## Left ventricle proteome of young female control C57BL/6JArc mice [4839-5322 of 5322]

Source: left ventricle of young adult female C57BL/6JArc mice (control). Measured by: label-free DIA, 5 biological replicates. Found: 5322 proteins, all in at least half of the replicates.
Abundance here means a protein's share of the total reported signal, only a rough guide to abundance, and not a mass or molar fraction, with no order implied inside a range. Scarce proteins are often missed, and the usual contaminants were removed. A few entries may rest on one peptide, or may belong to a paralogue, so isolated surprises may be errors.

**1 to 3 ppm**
Abca6 ATP-binding cassette sub-family A member 6
Abhd4 (Lyso)-N-acylphosphatidylethanolamine lipase
Abi3 ABI gene family member 3
Acbd6 Acyl-CoA-binding domain-containing protein 6
Ackr3 Atypical chemokine receptor 3
Acsl5 Long-chain-fatty-acid--CoA ligase 5
Adam15 Disintegrin and metalloproteinase domain-containing protein 15
Adcy9 Adenylate cyclase type 9
Agfg2 Arf-GAP domain and FG repeat-containing protein 2
Agtpbp1 Cytosolic carboxypeptidase 1
Akap8l A-kinase anchor protein 8-like
Aldh18a1 Delta-1-pyrroline-5-carboxylate synthase
Alg9 Alpha-1,2-mannosyltransferase ALG9
Alkbh5 RNA demethylase ALKBH5
Aox2 Aldehyde oxidase 2
Apbb1ip Amyloid beta A4 precursor protein-binding family B member 1-interacting protein
Apbb2 Amyloid beta precursor protein binding family B member 2
Aph1a Gamma-secretase subunit APH-1A
App Amyloid-beta precursor protein
Arfrp1 ADP-ribosylation factor-related protein 1
Arsa Arylsulfatase A
Asap2 Arf-GAP with SH3 domain, ANK repeat and PH domain-containing protein 2
Asb10 Ankyrin repeat and SOCS box protein 10
Asb11 Ankyrin repeat and SOCS box protein 11
Asb14 Ankyrin repeat and SOCS box protein 14
Asb15 Ankyrin repeat and SOCS box protein 15
Atg4b Cysteine protease ATG4B
Atrx Transcriptional regulator ATRX
Aven Cell death regulator Aven
Basp1 Brain acid soluble protein 1
Bcar1 Breast cancer anti-estrogen resistance protein 1
Bnip2 BCL2/adenovirus E1B 19 kDa protein-interacting protein 2
Bnip3l BCL2/adenovirus E1B 19 kDa protein-interacting protein 3-like
Brd3 Bromodomain-containing protein 3
Btd Biotinidase
C1qb Complement C1q subcomponent subunit B
C1qc Complement C1q subcomponent subunit C
C1s1 Complement C1s-1 subcomponent
C2cd2 C2 domain-containing protein 2
C9 Complement component C9
Calcrl Calcitonin gene-related peptide type 1 receptor
Carns1 Carnosine synthase 1
Casp9 Caspase-9
Ccdc50 Coiled-coil domain-containing protein 50
Ccdc69 Coiled-coil domain-containing protein 69
Ccdc85c Coiled-coil domain-containing protein 85C
Ccn2 CCN family member 2
Cd44 CD44 antigen
Cdc42se2 CDC42 small effector protein 2
Cdk9 Cyclin-dependent kinase 9
Cep68 Centrosomal protein of 68 kDa
Cherp Calcium homeostasis endoplasmic reticulum protein
Chrm2 Muscarinic acetylcholine receptor M2
Clec2d C-type lectin domain family 2 member D
Cmc4 Cx9C motif-containing protein 4
Cmtm6 CKLF-like MARVEL transmembrane domain-containing protein 6
Cnot2 CCR4-NOT transcription complex subunit 2
Cog3 Conserved oligomeric Golgi complex subunit 3
Cog8 Conserved oligomeric Golgi complex subunit 8
Col3a1 Collagen alpha-1(III) chain
Commd4 COMM domain-containing protein 4
Cox18 Cytochrome c oxidase assembly protein COX18, mitochondrial
Cpsf2 Cleavage and polyadenylation specificity factor subunit 2
Crtc3 CREB-regulated transcription coactivator 3
Ctc1 CST complex subunit CTC1
Ctdp1 RNA polymerase II subunit A C-terminal domain phosphatase
Ctu2 Cytoplasmic tRNA 2-thiolation protein 2
Cul4b Cullin-4B
Cwc27 Spliceosome-associated protein CWC27 homolog
Cyp2b10 Cytochrome P450 2B10
Dapk3 Death-associated protein kinase 3
Dbn1 Drebrin
Dcaf5 DDB1- and CUL4-associated factor 5
Dgat1 Diacylglycerol O-acyltransferase 1
Dgke Diacylglycerol kinase epsilon
Dhps Deoxyhypusine synthase
Dhrs3 Short-chain dehydrogenase/reductase 3
Dmxl1 DmX-like protein 1
Dnajc2 DnaJ homolog subfamily C member 2
Dnajc21 DnaJ homolog subfamily C member 21
Dnajc9 DnaJ homolog subfamily C member 9
Dph1 2-(3-amino-3-carboxypropyl)histidine synthase subunit 1
Dpp4 Dipeptidyl peptidase 4
Dpy30 Protein dpy-30 homolog
Ednra Endothelin-1 receptor
Eepd1 Endonuclease/exonuclease/phosphatase family domain-containing protein 1
Egfr Epidermal growth factor receptor
Ehbp1 EH domain-binding protein 1
Eif2ak2 Interferon-induced, double-stranded RNA-activated protein kinase
Eloa Elongin-A
Enpp3 Ectonucleotide pyrophosphatase/phosphodiesterase family member 3
Eogt EGF domain-specific O-linked N-acetylglucosamine transferase
Epb41l1 Band 4.1-like protein 1
Eps8 Epidermal growth factor receptor kinase substrate 8
Exosc4 Exosome complex component RRP41
F13b Coagulation factor XIII B chain
F8a1 40-kDa huntingtin-associated protein
Fastkd5 FAST kinase domain-containing protein 5, mitochondrial
Fbxl20 F-box/LRR-repeat protein 20
Fbxo21 F-box only protein 21
Fbxo4 F-box only protein 4
Fibp Acidic fibroblast growth factor intracellular-binding protein
Fkbp10 Peptidyl-prolyl cis-trans isomerase FKBP10
Folr2 Folate receptor beta
Foxo3 Forkhead box protein O3
Fuom Fucose mutarotase
Galnt1 Polypeptide N-acetylgalactosaminyltransferase 1
Gck Hexokinase-4
Gemin5 Gem-associated protein 5
Ggcx Vitamin K-dependent gamma-carboxylase
Gnb5 Guanine nucleotide-binding protein subunit beta-5
Gng2 Guanine nucleotide-binding protein G(I)/G(S)/G(O) subunit gamma-2
Gnl3 Guanine nucleotide-binding protein-like 3
Golph3 Golgi phosphoprotein 3
Gpat4 Glycerol-3-phosphate acyltransferase 4
Gpr107 Protein GPR107
Gtf2b Transcription initiation factor IIB
Gtf2f2 General transcription factor IIF subunit 2
Gtf3c1 General transcription factor 3C polypeptide 1
Hdac1 Histone deacetylase 1
Hdac11 Histone deacetylase 11
Hfe Hereditary hemochromatosis protein homolog
Hlcs Biotin--protein ligase
Homer3 Homer protein homolog 3
Htra1 Serine protease HTRA1
Ifit2 Interferon-induced protein with tetratricopeptide repeats 2
Ifitm2 Interferon-induced transmembrane protein 2
Igfbp1 Insulin-like growth factor-binding protein 1
Ikbip Inhibitor of nuclear factor kappa-B kinase-interacting protein
Impdh1 Inosine-5'-monophosphate dehydrogenase 1
Iqsec1 IQ motif and SEC7 domain-containing protein 1
Itga2b Integrin alpha-IIb
Itga9 Integrin alpha-9
Kcnk3 Potassium channel subfamily K member 3
Kiaa2013 Uncharacterized protein KIAA2013
Lamtor4 Ragulator complex protein LAMTOR4
Lcat Phosphatidylcholine-sterol acyltransferase
Letmd1 LETM1 domain-containing protein 1
Lgals3 Galectin-3
Llgl2 LLGL scribble cell polarity complex component 2
Lrsam1 E3 ubiquitin-protein ligase LRSAM1
Ltbp1 Latent-transforming growth factor beta-binding protein 1
Lyz2 Lysozyme C-2
Mafg Transcription factor MafG
Maged1 Melanoma-associated antigen D1
Man2a1 Alpha-mannosidase 2
Map4k2 Mitogen-activated protein kinase kinase kinase kinase 2
Mapda N6-Methyl-AMP deaminase
Marchf6 E3 ubiquitin-protein ligase MARCHF6
Mat1a S-adenosylmethionine synthase isoform type-1
Mettl16 RNA N(6)-adenosine-methyltransferase METTL16
Mfsd6 Major facilitator superfamily domain-containing protein 6
Mgrn1 E3 ubiquitin-protein ligase MGRN1
Micall1 MICAL-like protein 1
Micu1 Calcium uptake protein 1, mitochondrial
Mid1ip1 Mid1-interacting protein 1
Minpp1 Multiple inositol polyphosphate phosphatase 1
Mpdu1 Mannose-P-dolichol utilization defect 1 protein
Mprip Myosin phosphatase Rho-interacting protein
Mrc2 C-type mannose receptor 2
Mrs2 Magnesium transporter MRS2 homolog, mitochondrial
Mvb12a Multivesicular body subunit 12A
Myo5b Unconventional myosin-Vb
Naaa N-acylethanolamine-hydrolyzing acid amidase
Napepld N-acyl-phosphatidylethanolamine-hydrolyzing phospholipase D
Nbea Neurobeachin
Ncald Neurocalcin-delta
Ncam1 Neural cell adhesion molecule 1
Ncbp3 Nuclear cap-binding protein subunit 3
Ncdn Neurochondrin
Nckipsd NCK-interacting protein with SH3 domain
Nelfa Negative elongation factor A
Neurl2 Neuralized-like protein 2
Nf1 Neurofibromin
Nme6 Nucleoside diphosphate kinase 6
Nop16 Nucleolar protein 16
Nop2 28S rRNA (cytosine-C(5))-methyltransferase
Nrip2 Nuclear receptor-interacting protein 2
Nsun6 tRNA (cytosine(72)-C(5))-methyltransferase NSUN6
Nt5m 5'(3')-deoxyribonucleotidase, mitochondrial
Nudt15 Nucleotide triphosphate diphosphatase NUDT15
Nup58 Nucleoporin p58/p45
Ocrl Inositol polyphosphate 5-phosphatase OCRL
Osbpl6 Oxysterol-binding protein-related protein 6
Oxct2b/Oxct2a Succinyl-CoA:3-ketoacid coenzyme A transferase 2B, mitochondrial
P18525 Ig heavy chain V region 5-84
P2rx4 P2X purinoceptor 4
Pafah2 Platelet-activating factor acetylhydrolase 2, cytoplasmic
Pals1 Protein PALS1
Papss1 Bifunctional 3'-phosphoadenosine 5'-phosphosulfate synthase 1
Paqr9 Membrane progesterone receptor epsilon
Pbx1 Pre-B-cell leukemia transcription factor 1
Pcid2 PCI domain-containing protein 2
Pde4dip Myomegalin
Peak1 Inactive tyrosine-protein kinase PEAK1
Pes1 Pescadillo homolog
Pex26 Peroxisome assembly protein 26
Phkg2 Phosphorylase b kinase gamma catalytic chain, liver/testis isoform
Pip4p1 Type 1 phosphatidylinositol 4,5-bisphosphate 4-phosphatase
Pip5k1a Phosphatidylinositol 4-phosphate 5-kinase type-1 alpha
Pitpnm1 Membrane-associated phosphatidylinositol transfer protein 1
Pja2 E3 ubiquitin-protein ligase Praja-2
Plcb1 1-phosphatidylinositol 4,5-bisphosphate phosphodiesterase beta-1
Plekhf2 Pleckstrin homology domain-containing family F member 2
Plxdc2 Plexin domain-containing protein 2
Plxna1 Plexin-A1
Poglut3 Protein O-glucosyltransferase 3
Pold1 DNA polymerase delta catalytic subunit
Ppfibp2 Liprin-beta-2
Ppig Peptidyl-prolyl cis-trans isomerase G
Ppm1l Protein phosphatase 1L
Ppp1r8 Nuclear inhibitor of protein phosphatase 1
Ppp1r9b Neurabin-2
Ppp4c Serine/threonine-protein phosphatase 4 catalytic subunit
Ppp4r1 Serine/threonine-protein phosphatase 4 regulatory subunit 1
Ppp4r3a Serine/threonine-protein phosphatase 4 regulatory subunit 3A
Ppt2 Lysosomal thioesterase PPT2
Prkag2 5'-AMP-activated protein kinase subunit gamma-2
Prkcq Protein kinase C theta type
Prmt9 Protein arginine N-methyltransferase 9
Proz Vitamin K-dependent protein Z
Prpf38a Pre-mRNA-splicing factor 38A
Ptpn3 Tyrosine-protein phosphatase non-receptor type 3
Ptpn6 Tyrosine-protein phosphatase non-receptor type 6
Pvalb Parvalbumin alpha
Pxk PX domain-containing protein kinase-like protein
R3hdm2 R3H domain-containing protein 2
Rab23 Ras-related protein Rab-23
Rab28 Ras-related protein Rab-28
Rab31 Ras-related protein Rab-31
Rab4a Ras-related protein Rab-4A
Ranbp10 Ran-binding protein 10
Rapgef3 Rap guanine nucleotide exchange factor 3
Rbbp5 Retinoblastoma-binding protein 5
Rbm22 Pre-mRNA-splicing factor RBM22
Rbm26 RNA-binding protein 26
Rbm42 RNA-binding protein 42
Rbsn Rabenosyn-5
Reep1 Receptor expression-enhancing protein 1
Rft1 Man(5)GlcNAc(2)-PP-dolichol translocation protein RFT1
Rgs6 Regulator of G-protein signaling 6
Rhag Ammonium transporter Rh type A
Riox2 Ribosomal oxygenase 2
Rmc1 Regulator of MON1-CCZ1 complex
Rnf170 E3 ubiquitin-protein ligase RNF170
Rnf31 E3 ubiquitin-protein ligase RNF31
Rplp1 Large ribosomal subunit protein P1
Rps6ka2 Ribosomal protein S6 kinase alpha-2
Rusf1 RUS family member 1
Saa4 Serum amyloid A-4 protein
Saysd1 SAYSvFN domain-containing protein 1
Sbf2 Myotubularin-related protein 13
Scaf8 SR-related and CTD-associated factor 8
Scpep1 Retinoid-inducible serine carboxypeptidase
Sema7a Semaphorin-7A
Sft2d3 Vesicle transport protein SFT2C
Sgpp1 Sphingosine-1-phosphate phosphatase 1
Sh2d4a SH2 domain-containing protein 4A
Slc25a26 Mitochondrial S-adenosylmethionine carrier protein
Slc25a44 Solute carrier family 25 member 44
Slc30a7 Zinc transporter 7
Slc43a3 Equilibrative nucleobase transporter 1
Slco3a1 Solute carrier organic anion transporter family member 3A1
Smad1 Mothers against decapentaplegic homolog 1
Smcr8 Guanine nucleotide exchange protein SMCR8
Snx4 Sorting nexin-4
Sort1 Sortilin
Spg21 Maspardin
Sptlc2 Serine palmitoyltransferase 2
Srpk1 SRSF protein kinase 1
Srr Serine racemase
Srrm1 Serine/arginine repetitive matrix protein 1
Stab1 Stabilin-1
Stag1 Cohesin subunit SA-1
Stmp1 Short transmembrane mitochondrial protein 1
Sugp2 SURP and G-patch domain-containing protein 2
Sulf2 Extracellular sulfatase Sulf-2
Supt6h Transcription elongation factor SPT6
Surf6 Surfeit locus protein 6
Synrg Synergin gamma
Taok3 Serine/threonine-protein kinase TAO3
Tax1bp1 Tax1-binding protein 1 homolog
Tbc1d13 TBC1 domain family member 13
Tbc1d20 TBC1 domain family member 20
Tdrp Testis development-related protein
Tek Angiopoietin-1 receptor
Th Tyrosine 3-monooxygenase
Thoc1 THO complex subunit 1
Thumpd3 tRNA (guanine(6)-N(2))-methyltransferase THUMP3
Timp3 Metalloproteinase inhibitor 3
Tk2 Thymidine kinase 2, mitochondrial
Tm2d2 TM2 domain-containing protein 2
Tmem129 E3 ubiquitin-protein ligase TM129
Tmem214 Transmembrane protein 214
Tmem254 Transmembrane protein 254
Tmem41a Transmembrane protein 41A
Tmem53 Transmembrane protein 53
Tnik Traf2 and NCK-interacting protein kinase
Tomm7 Mitochondrial import receptor subunit TOM7 homolog
Tor1b Torsin-1B
Tp53rkb EKC/KEOPS complex subunit Tp53rkb
Tprkb EKC/KEOPS complex subunit Tprkb
Tpsb2 Tryptase beta-2
Tradd Tumor necrosis factor receptor type 1-associated DEATH domain protein
Trappc13 Trafficking protein particle complex subunit 13
Trim12a Tripartite motif-containing protein 12A
Trir Telomerase RNA component interacting RNase
Trmt1l tRNA (guanine(27)-N(2))-dimethyltransferase
Trmt2a tRNA (uracil-5-)-methyltransferase homolog A
Tsc1 Hamartin
Tsc22d2 TSC22 domain family protein 2
Ube2d2b Ubiquitin-conjugating enzyme E2 D2B
Ube2l6 Ubiquitin/ISG15-conjugating enzyme E2 L6
Ube3b Ubiquitin-protein ligase E3B
Ubl7 Ubiquitin-like protein 7
Ubxn2a UBX domain-containing protein 2A
Ugt1a7 UDP-glucuronosyltransferase 1A7
Unc45a Protein unc-45 homolog A
Upf2 Regulator of nonsense transcripts 2
Ushbp1 Harmonin-binding protein USHBP1
Usp16 Ubiquitin carboxyl-terminal hydrolase 16
Usp25 Ubiquitin carboxyl-terminal hydrolase 25
Usp39 Ubiquitin carboxyl-terminal hydrolase 39
Usp8 Ubiquitin carboxyl-terminal hydrolase 8
Vcam1 Vascular cell adhesion protein 1
Vps26c Vacuolar protein sorting-associated protein 26C
Vps37a Vacuolar protein sorting-associated protein 37A
Vps41 Vacuolar protein sorting-associated protein 41 homolog
Vps53 Vacuolar protein sorting-associated protein 53 homolog
Washc1 WASH complex subunit 1
Wdr12 Ribosome biogenesis protein WDR12
Wdr18 WD repeat-containing protein 18
Wdr81 WD repeat-containing protein 81
Wdr91 WD repeat-containing protein 91
Wdtc1 WD and tetratricopeptide repeats protein 1
Wnk2 Serine/threonine-protein kinase WNK2
Xab2 Pre-mRNA-splicing factor SYF1
Xrcc4 DNA repair protein XRCC4
Ybx2 Y-box-binding protein 2
Yy1 Transcriptional repressor protein YY1
Zc3h14 Zinc finger CCCH domain-containing protein 14
Zcchc8 Zinc finger CCHC domain-containing protein 8
Zfand2b AN1-type zinc finger protein 2B
Zfyve16 Zinc finger FYVE domain-containing protein 16
Znf330 Zinc finger protein 330
Znf598 E3 ubiquitin-protein ligase ZNF598
Znf638 Zinc finger protein 638
Znfx1 NFX1-type zinc finger-containing protein 1

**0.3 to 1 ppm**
Adam9 Disintegrin and metalloproteinase domain-containing protein 9
Adnp Activity-dependent neuroprotector homeobox protein
Akap10 A-kinase anchor protein 10, mitochondrial
Akap7 A-kinase anchor protein 7 isoform gamma
Amy1 Alpha-amylase 1
Apba3 Amyloid-beta A4 precursor protein-binding family A member 3
Arl6 ADP-ribosylation factor-like protein 6
Arrb2 Beta-arrestin-2
Asb8 Ankyrin repeat and SOCS box protein 8
Ascc1 Activating signal cointegrator 1 complex subunit 1
Bin2 Bridging integrator 2
Birc2 Baculoviral IAP repeat-containing protein 2
Bop1 Ribosome biogenesis protein BOP1
Bpnt2 Golgi-resident adenosine 3',5'-bisphosphate 3'-phosphatase
C2cd2l Phospholipid transfer protein C2CD2L
C8b Complement component C8 beta chain
Camlg Guided entry of tail-anchored proteins factor CAMLG
Cep85l Centrosomal protein of 85 kDa-like
Cetn3 Centrin-3
Cgnl1 Cingulin-like protein 1
Cpsf3 Cleavage and polyadenylation specificity factor subunit 3
Crlf3 Cytokine receptor-like factor 3
Cstf1 Cleavage stimulation factor subunit 1
Cttnbp2nl CTTNBP2 N-terminal-like protein
Cyfip2 Cytoplasmic FMR1-interacting protein 2
Daglb Diacylglycerol lipase-beta
Ddx20 Probable ATP-dependent RNA helicase DDX20
Dennd5b DENN domain-containing protein 5B
Dipk2a Divergent protein kinase domain 2A
Dpf2 Zinc finger protein ubi-d4
Dusp22 Dual specificity protein phosphatase 22
Dync2i2 Cytoplasmic dynein 2 intermediate chain 2
Fen1 Flap endonuclease 1
Fgd4 FYVE, RhoGEF and PH domain-containing protein 4
Fgfr1op2 FGFR1 oncogene partner 2 homolog
Fmr1 Fragile X messenger ribonucleoprotein 1
Gabarap Gamma-aminobutyric acid receptor-associated protein
Gap43 Neuromodulin
Gas6 Growth arrest-specific protein 6
Glmp Glycosylated lysosomal membrane protein
Gm2a Ganglioside GM2 activator
Gp1bb Platelet glycoprotein Ib beta chain
H2ac15 Histone H2A type 1-K
Hexim1 Protein HEXIM1
Hgh1 Protein HGH1 homolog
Hpf1 Histone PARylation factor 1
Igsf1 Immunoglobulin superfamily member 1
Ilkap Integrin-linked kinase-associated serine/threonine phosphatase 2C
Ints3 Integrator complex subunit 3
Jmjd6 Bifunctional arginine demethylase and lysyl-hydroxylase JMJD6
Kdr Vascular endothelial growth factor receptor 2
Luc7l Putative RNA-binding protein Luc7-like 1
Lynx1 Ly-6/neurotoxin-like protein 1
Lysmd2 LysM and putative peptidoglycan-binding domain-containing protein 2
Magi3 Membrane-associated guanylate kinase, WW and PDZ domain-containing protein 3
Mcrip1 Mapk-regulated corepressor-interacting protein 1
Micu2 Calcium uptake protein 2, mitochondrial
Mitf Microphthalmia-associated transcription factor
Mmrn1 Multimerin-1
Mpped2 Metallophosphoesterase MPPED2
Mrpl52 Large ribosomal subunit protein mL52
Mta1 Metastasis-associated protein MTA1
Mtmr6 Phosphatidylinositol-3,5-bisphosphate 3-phosphatase MTMR6
Myl6b Myosin light chain 6B
Myo3b Myosin-IIIb
Nelfe Negative elongation factor E
Nf2 Merlin
Nfkbib NF-kappa-B inhibitor beta
Nrp2 Neuropilin-2
Nudt16l1 Tudor-interacting repair regulator protein
Nup37 Nucleoporin Nup37
P33monox Putative monooxygenase p33MONOX
Pank2 Pantothenate kinase 2, mitochondrial
Papola Poly(A) polymerase alpha
Patl1 Protein PAT1 homolog 1
Pex11g Peroxisomal membrane protein 11C
Pgap1 GPI inositol-deacylase
Phip PH-interacting protein
Pik3r4 Phosphoinositide 3-kinase regulatory subunit 4
Pla2g12a Group XIIA secretory phospholipase A2
Plscr4 Phospholipid scramblase 4
Plxna2 Plexin-A2
Poldip3 Polymerase delta-interacting protein 3
Rasa3 Ras GTPase-activating protein 3
Rb1cc1 RB1-inducible coiled-coil protein 1
Rbm4b RNA-binding protein 4B
Rfc3 Replication factor C subunit 3
Rgs10 Regulator of G-protein signaling 10
Rp2 Protein XRP2
Rpl22l1 Ribosomal protein eL22-like 1
Rps6ka4 Ribosomal protein S6 kinase alpha-4
Rusc1 AP-4 complex accessory subunit RUSC1
Sash1 SAM and SH3 domain-containing protein 1
Scn4b Sodium channel regulatory subunit beta-4
Shroom3 Protein Shroom3
Slc30a1 Proton-coupled zinc antiporter SLC30A1
Slc39a14 Metal cation symporter ZIP14
Smg8 Nonsense-mediated mRNA decay factor SMG8
Snx16 Sorting nexin-16
Srd5a3 Polyprenal reductase
Stn1 CST complex subunit STN1
Tab1 TGF-beta-activated kinase 1 and MAP3K7-binding protein 1
Tbc1d10a TBC1 domain family member 10A
Tfcp2 Alpha-globin transcription factor CP2
Tfec Transcription factor EC
Tgfbr3 Transforming growth factor beta receptor type 3
Tgoln1 Trans-Golgi network integral membrane protein 1
Thap11 THAP domain-containing protein 11
Thoc3 THO complex subunit 3
Tmbim1 Protein lifeguard 3
Tmem102 Transmembrane protein 102
Tmem263 Transmembrane protein 263
Tpk1 Thiamine pyrophosphokinase 1
Tspan14 Tetraspanin-14
Tspan4 Tetraspanin-4
Tspan7 Tetraspanin-7
Ttc5 Tetratricopeptide repeat protein 5
Ulk1 Serine/threonine-protein kinase ULK1
Ulk3 Serine/threonine-protein kinase ULK3
Vamp4 Vesicle-associated membrane protein 4
Vezt Vezatin
Wdr59 GATOR2 complex protein WDR59
Xpot Exportin-T
Ythdf1 YTH domain-containing family protein 1
Ythdf2 YTH domain-containing family protein 2
Zc3h4 Zinc finger CCCH domain-containing protein 4
Zhx2 Zinc fingers and homeoboxes protein 2
Znrf2 E3 ubiquitin-protein ligase ZNRF2

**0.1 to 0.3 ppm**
Ctcf Transcriptional repressor CTCF
Jtb Protein JTB
Nucb2 Nucleobindin-2
Polr2m DNA-directed RNA polymerase II subunit GRINL1A
Ppil2 RING-type E3 ubiquitin-protein ligase PPIL2
Tmem222 Transmembrane protein 222
Wdr11 WD repeat-containing protein 11

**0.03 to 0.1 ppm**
Emcn Endomucin